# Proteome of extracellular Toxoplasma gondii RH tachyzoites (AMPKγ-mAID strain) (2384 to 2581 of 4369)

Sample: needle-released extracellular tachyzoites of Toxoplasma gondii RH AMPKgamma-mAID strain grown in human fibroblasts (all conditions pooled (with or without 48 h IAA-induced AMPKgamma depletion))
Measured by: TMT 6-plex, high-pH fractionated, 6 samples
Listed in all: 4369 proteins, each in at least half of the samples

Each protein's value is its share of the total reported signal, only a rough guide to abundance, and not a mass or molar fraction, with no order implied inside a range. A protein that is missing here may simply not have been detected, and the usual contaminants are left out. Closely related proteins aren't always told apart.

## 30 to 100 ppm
{"symbol": "TGGT1_200280", "protein": "WD domain, G-beta repeat-containing protein"}
{"symbol": "TGGT1_200460", "protein": "Uncharacterized protein"}
{"symbol": "TGGT1_200470", "protein": "Uncharacterized protein"}
{"symbol": "TGGT1_201130", "protein": "rhoptry kinase family protein ROP33"}
{"symbol": "TGGT1_202350", "protein": "putative 50S ribosomal protein L21"}
{"symbol": "TGGT1_202760", "protein": "Uncharacterized protein"}
{"symbol": "TGGT1_202810", "protein": "TIM14 protein"}
{"symbol": "TGGT1_202900", "protein": "zinc finger (CCCH type) motif-containing protein"}
{"symbol": "TGGT1_203160", "protein": "Uncharacterized protein"}
{"symbol": "TGGT1_203220", "protein": "DEAD/DEAH box helicase domain-containing protein"}
{"symbol": "TGGT1_203300", "protein": "Transmembrane protein"}
{"symbol": "TGGT1_203510", "protein": "zinc finger, C3HC4 type (RING finger) domain-containing protein"}
{"symbol": "TGGT1_205650", "protein": "AP2 domain transcription factor AP2VIIa-3"}
{"symbol": "TGGT1_206490", "protein": "ICE family protease (caspase) p20 domain-containing protein"}
{"symbol": "TGGT1_208490", "protein": "CP-type G domain-containing protein"}
{"symbol": "TGGT1_210270", "protein": "Uncharacterized protein"}
{"symbol": "TGGT1_210778", "protein": "hemimethylated DNA binding domain-containing protein"}
{"symbol": "TGGT1_210830", "protein": "RIO1 family protein"}
{"symbol": "TGGT1_211240", "protein": "putative peptidyl-tRNA hydrolase"}
{"symbol": "TGGT1_211720", "protein": "AP2 domain transcription factor AP2IV-5"}
{"symbol": "TGGT1_211850", "protein": "Uncharacterized protein"}
{"symbol": "TGGT1_212860", "protein": "Transcription factor E(Y)2"}
{"symbol": "TGGT1_213388", "protein": "Uncharacterized protein"}
{"symbol": "TGGT1_214590", "protein": "micro-fibrillar-associated protein 1"}
{"symbol": "TGGT1_214760", "protein": "erythronate-4-phosphate dehydrogenase domain-containing protein"}
{"symbol": "TGGT1_215290", "protein": "saccharopine dehydrogenase domain-containing protein"}
{"symbol": "TGGT1_216500", "protein": "putative tRNA synthetase"}
{"symbol": "TGGT1_216600", "protein": "exonuclease III APE"}
{"symbol": "TGGT1_216660", "protein": "Mitochondrial carrier superfamily protein"}
{"symbol": "TGGT1_218358", "protein": "zinc knuckle domain-containing protein"}
{"symbol": "TGGT1_218810", "protein": "histidyl-tRNA synthetase"}
{"symbol": "TGGT1_220350", "protein": "tRNA ligases class II (D, K and N) domain-containing protein"}
{"symbol": "TGGT1_220490", "protein": "putative pre-rRNA-processing protein PNO1"}
{"symbol": "TGGT1_221190", "protein": "putative mrna cleavage factor family protein"}
{"symbol": "TGGT1_221200B", "protein": "CW-type Zinc Finger protein"}
{"symbol": "TGGT1_222240", "protein": "Uncharacterized protein"}
{"symbol": "TGGT1_222410", "protein": "Lipase maturation factor 2"}
{"symbol": "TGGT1_223500", "protein": "Uncharacterized protein"}
{"symbol": "TGGT1_223510", "protein": "AB hydrolase-1 domain-containing protein"}
{"symbol": "TGGT1_223620", "protein": "putative SNARE protein"}
{"symbol": "TGGT1_224150", "protein": "Conserved oligomeric Golgi complex subunit 6"}
{"symbol": "TGGT1_224960", "protein": "Preprotein translocase subunit Sec66"}
{"symbol": "TGGT1_225320", "protein": "Transmembrane protein"}
{"symbol": "TGGT1_225580", "protein": "putative proteasome (prosome, macropain) 26S subunit, non-ATPase, 9"}
{"symbol": "TGGT1_226060", "protein": "transmembrane amino acid transporter protein"}
{"symbol": "TGGT1_226240", "protein": "putative bud site selection protein"}
{"symbol": "TGGT1_226350", "protein": "Uncharacterized protein"}
{"symbol": "TGGT1_226560", "protein": "zinc finger (CCCH type) motif-containing protein"}
{"symbol": "TGGT1_226700", "protein": "putative nuclease"}
{"symbol": "TGGT1_226720", "protein": "translin family protein"}
{"symbol": "TGGT1_226990", "protein": "Uncharacterized protein"}
{"symbol": "TGGT1_227060", "protein": "Uncharacterized protein"}
{"symbol": "TGGT1_228200", "protein": "vacuolar (h+)-atpase g subunit protein"}
{"symbol": "TGGT1_229940", "protein": "putative cyclophilin"}
{"symbol": "TGGT1_230010", "protein": "Suppressor of forked domain-containing protein"}
{"symbol": "TGGT1_230430", "protein": "putative vesicle-associated membrane protein"}
{"symbol": "TGGT1_230440", "protein": "CHY zinc finger domain-containing protein"}
{"symbol": "TGGT1_230860", "protein": "Autophagy protein 5"}
{"symbol": "TGGT1_230890", "protein": "PHD-finger domain-containing protein"}
{"symbol": "TGGT1_230910", "protein": "Transmembrane protein"}
{"symbol": "TGGT1_232020", "protein": "Transmembrane protein"}
{"symbol": "TGGT1_232650", "protein": "ELM2 domain-containing protein"}
{"symbol": "TGGT1_232760", "protein": "protein phosphatase inhibitor IPP2"}
{"symbol": "TGGT1_233310", "protein": "putative peptidase D"}
{"symbol": "TGGT1_233710", "protein": "inorganic anion transporter, sulfate permease (SulP) family protein"}
{"symbol": "TGGT1_234970", "protein": "Tyrosine kinase-like (TKL) protein"}
{"symbol": "TGGT1_236870", "protein": "Transmembrane protein"}
{"symbol": "TGGT1_237280", "protein": "TLD protein"}
{"symbol": "TGGT1_240830", "protein": "hydrolase, alpha/beta fold family protein"}
{"symbol": "TGGT1_241000", "protein": "Transmembrane protein"}
{"symbol": "TGGT1_241830", "protein": "peptidyl-prolyl cis-trans isomerase"}
{"symbol": "TGGT1_241850", "protein": "PHD-finger domain-containing protein"}
{"symbol": "TGGT1_242680", "protein": "ribosomal protein RPL24e"}
{"symbol": "TGGT1_244670", "protein": "Uncharacterized protein"}
{"symbol": "TGGT1_244700", "protein": "NAD(+)/NADH kinase domain-containing protein"}
{"symbol": "TGGT1_246120", "protein": "tetratricopeptide repeat-containing protein"}
{"symbol": "TGGT1_246600", "protein": "ABC1 family protein"}
{"symbol": "TGGT1_246690", "protein": "alpha amylase, catalytic domain-containing protein"}
{"symbol": "TGGT1_249325", "protein": "Uncharacterized protein"}
{"symbol": "TGGT1_249730", "protein": "ARM repeat protein"}
{"symbol": "TGGT1_250800", "protein": "AP2 domain transcription factor AP2XII-8"}
{"symbol": "TGGT1_252850", "protein": "initiation factor, subunit 2 family protein"}
{"symbol": "TGGT1_253380", "protein": "AP2 domain transcription factor AP2III-2"}
{"symbol": "TGGT1_254000", "protein": "Uncharacterized protein"}
{"symbol": "TGGT1_254010", "protein": "serine carboxypeptidase s28 protein"}
{"symbol": "TGGT1_254280", "protein": "DNA-directed RNA polymerase III RPC9"}
{"symbol": "TGGT1_254410", "protein": "putative protein phosphatase 2C"}
{"symbol": "TGGT1_254490", "protein": "Sel1 repeat-containing protein"}
{"symbol": "TGGT1_254500", "protein": "WD domain, G-beta repeat-containing protein"}
{"symbol": "TGGT1_255880", "protein": "Uncharacterized protein"}
{"symbol": "TGGT1_256000", "protein": "endoplasmic reticulum retention receptor"}
{"symbol": "TGGT1_258030", "protein": "DNA polymerase"}
{"symbol": "TGGT1_258980", "protein": "Cell differentiation protein RCD1"}
{"symbol": "TGGT1_259000", "protein": "ER membrane protein complex subunit 4"}
{"symbol": "TGGT1_260220", "protein": "folate/biopterin transporter subfamily protein"}
{"symbol": "TGGT1_260510", "protein": "ubiquitin thioesterase otubain-like family protein"}
{"symbol": "TGGT1_261030", "protein": "pyridine nucleotide-disulfide oxidoreductase domain-containing protein"}
{"symbol": "TGGT1_261070", "protein": "apicoplast triosephosphate translocator APT1"}
{"symbol": "TGGT1_262390", "protein": "TLD protein"}
{"symbol": "TGGT1_262460", "protein": "PX domain-containing protein"}
{"symbol": "TGGT1_262530", "protein": "leucine rich repeat-containing protein"}
{"symbol": "TGGT1_262560", "protein": "Transmembrane protein"}
{"symbol": "TGGT1_262780", "protein": "FHA domain-containing protein"}
{"symbol": "TGGT1_262980", "protein": "Transmembrane protein"}
{"symbol": "TGGT1_263280", "protein": "Transmembrane protein"}
{"symbol": "TGGT1_263560", "protein": "Uncharacterized protein"}
{"symbol": "TGGT1_263990", "protein": "Uncharacterized protein"}
{"symbol": "TGGT1_264130", "protein": "Pre-mRNA-splicing factor CWC26, related protein"}
{"symbol": "TGGT1_264200", "protein": "Uroporphyrinogen-III synthase"}
{"symbol": "TGGT1_264740", "protein": "Transmembrane protein"}
{"symbol": "TGGT1_264880", "protein": "NEDD8-activating enzyme E1 catalytic subunit"}
{"symbol": "TGGT1_267280", "protein": "Uncharacterized protein"}
{"symbol": "TGGT1_267350", "protein": "LSM domain-containing protein"}
{"symbol": "TGGT1_267390", "protein": "DNA-directed RNA polymerase I RPAC1"}
{"symbol": "TGGT1_267440", "protein": "RING zinc finger protein"}
{"symbol": "TGGT1_267750", "protein": "Uncharacterized protein"}
{"symbol": "TGGT1_268280", "protein": "chromo (CHRromatin Organization MOdifier) domain-containing protein"}
{"symbol": "TGGT1_268730", "protein": "glutaredoxin-related protein"}
{"symbol": "TGGT1_269140", "protein": "transport protein particle component, Bet3 domain-containing protein"}
{"symbol": "TGGT1_269450", "protein": "Uncharacterized protein"}
{"symbol": "TGGT1_270620", "protein": "DEAD/DEAH box helicase domain-containing protein"}
{"symbol": "TGGT1_270640", "protein": "RNA recognition motif-containing protein"}
{"symbol": "TGGT1_272383", "protein": "Uncharacterized protein"}
{"symbol": "TGGT1_272710", "protein": "AP2 domain transcription factor AP2VIII-4"}
{"symbol": "TGGT1_272900", "protein": "putative DNA repair protein RAD51"}
{"symbol": "TGGT1_273580", "protein": "COG complex component COG2 C-terminal domain-containing protein"}
{"symbol": "TGGT1_274130", "protein": "TBC domain-containing protein"}
{"symbol": "TGGT1_276990", "protein": "cytochrome b5 family heme/steroid binding domain-containing protein"}
{"symbol": "TGGT1_278510", "protein": "protein phosphatase 2C domain-containing protein"}
{"symbol": "TGGT1_278670", "protein": "ubiquitin-conjugating enzyme subfamily protein"}
{"symbol": "TGGT1_278950", "protein": "LSM domain-containing protein"}
{"symbol": "TGGT1_280550", "protein": "clathrin adaptor complex small chain subfamily protein"}
{"symbol": "TGGT1_280760", "protein": "RUB1 conjugating enzyme"}
{"symbol": "TGGT1_280800", "protein": "SWI2/SNF2 SRCAP/Ino80"}
{"symbol": "TGGT1_282090", "protein": "Uncharacterized protein"}
{"symbol": "TGGT1_285190", "protein": "zinc finger, C3HC4 type (RING finger) domain-containing protein"}
{"symbol": "TGGT1_286090", "protein": "putative translation initiation factor SUI1"}
{"symbol": "TGGT1_286220", "protein": "GDP-L-fucose synthetase"}
{"symbol": "TGGT1_286260", "protein": "tetratricopeptide repeat-containing protein"}
{"symbol": "TGGT1_288840", "protein": "Transmembrane protein"}
{"symbol": "TGGT1_289730", "protein": "Pep3/Vps18/deep orange family protein"}
{"symbol": "TGGT1_290570", "protein": "Uncharacterized protein"}
{"symbol": "TGGT1_290630", "protein": "AP2 domain transcription factor AP2IX-7"}
{"symbol": "TGGT1_291300", "protein": "putative RER1 protein"}
{"symbol": "TGGT1_291800", "protein": "ADP-ribosylation factor family protein"}
{"symbol": "TGGT1_292190", "protein": "U3 snoRNP, related protein"}
{"symbol": "TGGT1_293380", "protein": "histone lysine acetyltransferase HAT1"}
{"symbol": "TGGT1_293390", "protein": "putative cytochrome C-type heme lyase"}
{"symbol": "TGGT1_293710", "protein": "Zn-finger in Ran binding protein and others domain-containing protein"}
{"symbol": "TGGT1_293810", "protein": "carboxyvinyl-carboxyphosphonate phosphorylmutase"}
{"symbol": "TGGT1_294960", "protein": "Uncharacterized protein"}
{"symbol": "TGGT1_294980", "protein": "Transmembrane protein"}
{"symbol": "TGGT1_295320", "protein": "putative embryo sac development arrest EDA7"}
{"symbol": "TGGT1_295370", "protein": "Uncharacterized protein"}
{"symbol": "TGGT1_297230", "protein": "Vps53 family protein"}
{"symbol": "TGGT1_299080", "protein": "VTC domain-containing protein"}
{"symbol": "TGGT1_299670", "protein": "Uncharacterized protein"}
{"symbol": "TGGT1_300240", "protein": "putative syntaxin 6 protein"}
{"symbol": "TGGT1_301130", "protein": "Transmembrane protein"}
{"symbol": "TGGT1_301250", "protein": "Uncharacterized protein"}
{"symbol": "TGGT1_304900", "protein": "Transmembrane protein"}
{"symbol": "TGGT1_304970", "protein": "putative cell-cycle-associated protein kinase CDK"}
{"symbol": "TGGT1_305070", "protein": "Uncharacterized protein"}
{"symbol": "TGGT1_305260", "protein": "Serine aminopeptidase S33 domain-containing protein"}
{"symbol": "TGGT1_305450", "protein": "acetyltransferase, GNAT family protein"}
{"symbol": "TGGT1_305590", "protein": "ABC transporter transmembrane region domain-containing protein"}
{"symbol": "TGGT1_306430", "protein": "Spindle assembly abnormal protein 6 N-terminal domain-containing protein"}
{"symbol": "TGGT1_306560", "protein": "Nucleoporin FG repeat region protein"}
{"symbol": "TGGT1_306600", "protein": "RNA recognition motif-containing protein"}
{"symbol": "TGGT1_309380", "protein": "Nuf2"}
{"symbol": "TGGT1_309560", "protein": "nmda receptor glutamate-binding chain"}
{"symbol": "TGGT1_309850", "protein": "insulin-degrading enzyme"}
{"symbol": "TGGT1_310130", "protein": "Spc97 / Spc98 family protein"}
{"symbol": "TGGT1_310300", "protein": "Uncharacterized protein"}
{"symbol": "TGGT1_310350", "protein": "PGAP1 family protein"}
{"symbol": "TGGT1_310380", "protein": "brix domain containing protein"}
{"symbol": "TGGT1_310570", "protein": "RRM domain-containing protein"}
{"symbol": "TGGT1_310970", "protein": "Serine-rich adhesin platelets domain-containing"}
{"symbol": "TGGT1_311160", "protein": "PWI domain-containing protein"}
{"symbol": "TGGT1_311210", "protein": "Transmembrane protein"}
{"symbol": "TGGT1_311290", "protein": "protein tyrosine phosphatase family protein, ptpla protein"}
{"symbol": "TGGT1_311860", "protein": "Uncharacterized protein"}
{"symbol": "TGGT1_312490", "protein": "Uncharacterized protein"}
{"symbol": "TGGT1_313780", "protein": "Uncharacterized protein"}
{"symbol": "TGGT1_313930", "protein": "transmembrane protein"}
{"symbol": "TGGT1_313980", "protein": "putative ribosome biogenesis protein nep1"}
{"symbol": "TGGT1_314260", "protein": "Uncharacterized protein"}
{"symbol": "TGGT1_314390", "protein": "BSD domain-containing protein"}
{"symbol": "TGGT1_314820", "protein": "putative atp synthase F1, epsilon subunit"}
{"symbol": "TGGT1_315700", "protein": "GYF domain-containing protein"}
{"symbol": "TGGT1_316700", "protein": "uridine kinase"}
{"symbol": "TGGT1_318150", "protein": "transporter, major facilitator family protein"}
{"symbol": "TGGT1_318210", "protein": "Uncharacterized protein"}
{"symbol": "TGGT1_321570", "protein": "beta-hydroxyacyl-acyl carrier protein dehydratase (FABZ)"}
{"symbol": "TGGT1_322000", "protein": "myosin-light-chain kinase"}
{"symbol": "TGGT1_361650", "protein": "proteasome/cyclosome repeat protein"}
{"symbol": "TGGT1_411470", "protein": "putative transmembrane protein"}
{"symbol": "UGO", "protein": "Unique GC organizer UGO"}